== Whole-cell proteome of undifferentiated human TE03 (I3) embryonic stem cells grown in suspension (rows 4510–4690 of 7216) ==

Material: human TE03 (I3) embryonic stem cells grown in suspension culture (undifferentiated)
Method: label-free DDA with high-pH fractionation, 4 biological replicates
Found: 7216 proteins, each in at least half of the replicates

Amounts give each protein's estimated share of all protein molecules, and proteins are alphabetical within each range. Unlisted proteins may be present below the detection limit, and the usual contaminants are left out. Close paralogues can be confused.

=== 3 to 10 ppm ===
ABHD14B [Q96IU4]; ABLIM1 [O14639]; ACSF3 [Q4G176]; ACTR6 [Q9GZN1]; ALDH1L2 [Q3SY69]; AMPD2 [Q01433]; ANAPC10 [Q9UM13]; AP1G2 [O75843].
AP4S1 [Q9Y587]; ARHGEF10 [O15013]; ATG12 [O94817]; ATRX [P46100]; B3GAT3 [O94766]; BAIAP2L1 [Q9UHR4]; BANP [Q8N9N5]; BCL9 [O00512].
BDH1 [Q02338]; BICD2 [Q8TD16]; BORCS5 [Q969J3]; BUB1 [O43683]; CACNA2D2 [Q9NY47]; CAPN15 [O75808]; CCDC50 [Q8IVM0]; CCDC71 [Q8IV32].
CCNT1 [O60563]; CIZ1 [Q9ULV3]; COG5 [Q9UP83]; COG8 [Q96MW5]; COPRS [Q9NQ92]; CTU1 [Q7Z7A3]; CUX1 [Q13948]; CWC22 [Q9HCG8].
DCAF1 [Q9Y4B6]; DDX49 [Q9Y6V7]; DERPC [P0CG12]; DHX35 [Q9H5Z1]; DICER1 [Q9UPY3]; DNAJB14 [Q8TBM8]; DOCK1 [Q14185]; DPP9 [Q86TI2].
DTX2 [Q86UW9]; DYSF [O75923]; E2F4 [Q16254]; ELF2 [Q15723]; EPHA2 [P29317]; EPS8L2 [Q9H6S3]; ETFDH [Q16134]; EYA3 [Q99504].
FAM118B [Q9BPY3]; FAM124A [Q86V42]; FAM222B [Q8WU58]; FAM76A [Q8TAV0]; FMNL2 [Q96PY5]; FMR1 [Q06787]; FNBP4 [Q8N3X1]; FUCA1 [P04066].
GATAD1 [Q8WUU5]; GCAT [O75600]; GGA2 [Q9UJY4]; GPALPP1 [Q8IXQ4]; GPSM1 [Q86YR5]; GRHL2 [Q6ISB3]; GRK2 [P25098]; GSE1 [Q14687].
GTF2H3 [Q13889]; H2AX [P16104]; HEATR6 [Q6AI08]; HIRIP3 [Q9BW71]; IFI30 [P13284]; IFI35 [P80217]; ING3 [Q9NXR8]; INHBE [P58166].
INTS11 [Q5TA45]; INTS4 [Q96HW7]; INTS9 [Q9NV88]; ITPR3 [Q14573]; JMJD1C [Q15652]; KATNB1 [Q9BVA0]; KCMF1 [Q9P0J7]; KRI1 [Q8N9T8].
LDAH [Q9H6V9]; LLGL2 [Q6P1M3]; MAN2B1 [O00754]; MASTL [Q96GX5]; MAX [P61244]; MECP2 [P51608]; MED10 [Q9BTT4]; MEN1 [O00255].
MFN1 [Q8IWA4]; MLST8 [Q9BVC4]; MLYCD [O95822]; MPP2 [Q14168]; MTERF3 [Q96E29]; MTM1 [Q13496]; MTMR14 [Q8NCE2]; N4BP1 [O75113].
NABP2 [Q9BQ15]; NAF1 [Q96HR8]; NAGLU [P54802]; NECTIN1 [Q15223]; NFATC2IP [Q8NCF5]; NSL1 [Q96IY1]; NSMCE1 [Q8WV22]; NSUN6 [Q8TEA1].
NTHL1 [P78549]; NUS1 [Q96E22]; OBSL1 [O75147]; OPTN [Q96CV9]; OXNAD1 [Q96HP4]; PDLIM2 [Q96JY6]; PICK1 [Q9NRD5]; PIPSL [A2A3N6].
PKIB [Q9C010]; PKMYT1 [Q99640]; PMS1 [P54277]; PPP3CB [P16298]; PROM1 [O43490]; PRPF39 [Q86UA1]; QPCTL [Q9NXS2]; RAB27A [P51159].
RAD17 [O75943]; RAF1 [P04049]; RASSF2 [P50749]; RBM12B [Q8IXT5]; RBMX2 [Q9Y388]; RCHY1 [Q96PM5]; REEP3 [Q6NUK4]; RHBDD3 [Q9Y3P4].
RIOK2 [Q9BVS4]; RPTOR [Q8N122]; RUFY3 [Q7L099]; SAP30 [O75446]; SEC22A [Q96IW7]; SFXN5 [Q8TD22]; SLC12A9 [Q9BXP2]; SLC18B1 [Q6NT16].
SLC25A19 [Q9HC21]; SLC44A1 [Q8WWI5]; SLMAP [Q14BN4]; SMC6 [Q96SB8]; SMG8 [Q8ND04]; SMIM8 [Q96KF7]; SMYD3 [Q9H7B4]; SNAPC4 [Q5SXM2].
STARD7 [Q9NQZ5]; STX16 [O14662]; STXBP4 [Q6ZWJ1]; TARS3 [A2RTX5]; TCF12 [Q99081]; TGIF2 [Q9GZN2]; THAP11 [Q96EK4]; THEM6 [Q8WUY1].
TLK2 [Q86UE8]; TLN2 [Q9Y4G6]; TMEM223 [A0PJW6]; TMUB2 [Q71RG4]; TNS3 [Q68CZ2]; TP53BP2 [Q13625]; TRIM32 [Q13049]; TRMT13 [Q9NUP7].
TRMT5 [Q32P41]; TRRAP [Q9Y4A5]; UAP1L1 [Q3KQV9]; USP46 [P62068]; VARS2 [B7ZL25]; VAV2 [P52735]; VCPIP1 [Q96JH7]; VIL1 [P09327].
VIPAS39 [Q9H9C1]; VPS26B [Q4G0F5]; VPS35L [Q7Z3J2]; VPS53 [Q5VIR6]; VPS72 [Q15906]; WDR6 [Q9NNW5]; WDR76 [Q9H967]; WEE1 [P30291].
WFDC2 [Q14508]; ZC3H7B [Q9UGR2]; ZFAND1 [Q8TCF1]; ZNF24 [P17028]; ZNF280C [Q8ND82].